SLC27A5 Long-chain fatty acid transport protein 5, Homo sapiens

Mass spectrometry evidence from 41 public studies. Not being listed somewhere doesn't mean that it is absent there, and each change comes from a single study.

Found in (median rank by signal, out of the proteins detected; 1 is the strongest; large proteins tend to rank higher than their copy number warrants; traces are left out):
* hepatocytes — no. 81 of 3500 (7 studies, 41 to 210)
* liver — no. 170 of 4700 (21 studies, middle half 100 to 260)
* primary hepatocytes — no. 210 of 4900 (3 studies, 190 to 280)
* liver spheroids — no. 300 of 3700 (2 studies, 210 to 400)
* hepatocyte spheroids — no. 300 of 3200 (3 studies, 120 to 360)
* metastatic pancreatic ductal adenocarcinoma tumor — no. 1400 of 7000 (1 study)
* liver metastasis — no. 2100 of 7000 (1 study)
* bile duct — no. 1900 of 4600 (1 study)
* melanoma — no. 2700 of 7300 (1 study)
* Merkel cell carcinoma xenograft tumor (Homo sapiens with Mus musculus) — no. 6000 of 11000 (1 study)
* SK-MEL-147 cells — no. 5200 of 8000 (1 study)

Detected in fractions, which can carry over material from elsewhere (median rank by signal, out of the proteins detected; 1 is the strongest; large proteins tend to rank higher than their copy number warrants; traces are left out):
* liver, microsomes — no. 17 of 3800 (1 study)
* liver, low-speed pellet — no. 63 of 3600 (1 study)
* liver, RIPA-soluble fraction — no. 290 of 2200 (1 study)

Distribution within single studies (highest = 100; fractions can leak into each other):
* hepatocytes 100, Kupffer cells 3, hepatic stellate cells 1

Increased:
* ATP5F1B knockout vs wild type [human HEK293 cells]: 1.6x (n=3)
* SDHA knockout vs control [human HEK293 cells]: 1.8x (n=3)
* hepatocellular carcinoma vs intrahepatic cholangiocarcinoma on normal liver [fresh-frozen tumour tissue from patients with liver or bile duct cancers]: 16x (n=6)

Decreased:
* hepatocellular carcinoma tumor vs adjacent non-tumor tissue [liver tissue from patients with hepatocellular carcinoma]: 5.8x (n=124)
* hepatocellular carcinoma tumor vs matched adjacent non-tumor tissue [liver tissue of hepatocellular carcinoma patients]: 14x (n=8)
* lymphocyte-rich hepatocellular carcinoma vs adjacent normal tissue [formalin-fixed paraffin-embedded liver tissue from patients with hepatocellular carcinoma]: 2.3x (n=13)
* hepatocellular carcinoma tumor vs adjacent non-tumorous liver [immune cell-depleted cell pellets (tumor, hepatocyte and stromal cells) from liver tissue of patients with hepatocellular carcinoma]: 3.3x (n=29)
* severe alcohol-related hepatitis vs healthy liver [RIPA-soluble protein fraction of human liver tissue]: 5.4x (n=11)
* severe alcohol-related hepatitis vs alcohol-related cirrhosis [RIPA-soluble protein fraction of human liver tissue]: 3.3x (n=12)
* severe alcohol-related hepatitis vs healthy liver [RIPA-insoluble protein fraction of human liver tissue]: 3.9x (n=11)
* hepatocellular carcinoma vs healthy liver [liver biopsies from adults]: 6.4x (n=3)
* KSFM vs MEM culture medium in RWPE-1 cells [human RWPE-1 benign prostate epithelial cells]: 2.6x (n=3)

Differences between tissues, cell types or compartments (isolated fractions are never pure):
* hepatic stellate cells vs hepatocytes [Homo sapiens]: 2800x lower (n=3)